Tb927.10.6840 – hypothetical protein, conserved in Trypanosoma brucei

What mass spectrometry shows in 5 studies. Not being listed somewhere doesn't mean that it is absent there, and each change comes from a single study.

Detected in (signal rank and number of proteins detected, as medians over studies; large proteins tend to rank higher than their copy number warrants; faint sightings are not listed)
  bloodstream form	rank 1300 of 3900 (1 study)
  cultured cells	rank 2000 of 3700 (4 studies, 1600 to 2500)

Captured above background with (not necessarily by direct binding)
  CARP3-BirA* proximity labelling vs control [streptavidin pull-downs from Trypanosoma brucei bloodstream forms]: quantified only in CARP3-BirA* (n=3)